## Caenorhabditis elegans tRNA (guanine(26)-N(2))-dimethyltransferase (trm-1) [Q23270]

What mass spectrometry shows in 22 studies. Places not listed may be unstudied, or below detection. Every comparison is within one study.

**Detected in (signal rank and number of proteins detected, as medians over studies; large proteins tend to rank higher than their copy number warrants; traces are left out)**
embryo	#880 of 1900 (1 study)
L4 larva	#1800 of 6000 (1 study)
whole body	#1900 of 5100 (7 studies, 1200 to 4000)
gonad	#1400 of 2700 (1 study)
young adult	#2100 of 5200 (2 studies, 970 to 3300)
whole organism	#1900 of 4100 (6 studies, 1500 to 2800)
whole animal	#2100 of 4700 (4 studies, 1400 to 2400)
larva	#2300 of 3300 (1 study)

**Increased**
whole adult Caenorhabditis elegans worms fed E. coli HT115; ncl-1 RNAi vs control RNAi at adult day 2: 1.6× (n=5)
whole adult Caenorhabditis elegans worms fed E. coli HT115; ncl-1 RNAi vs control RNAi at adult day 6: 1.8× (n=5)
whole adult Caenorhabditis elegans worms fed E. coli HT115; ncl-1 RNAi vs control RNAi at adult day 12: 2.1× (n=5)
whole 4-day-old adult Caenorhabditis elegans EG1285 unc-47p::GFP GABAergic reporter worms; 200 µg/mL silica nanoparticles vs water mock control: 1.6× (n=6)

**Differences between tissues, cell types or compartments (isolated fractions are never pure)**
Caenorhabditis elegans; gonad vs intestine, tissue pooled from five worms: 4.8× higher (n=4)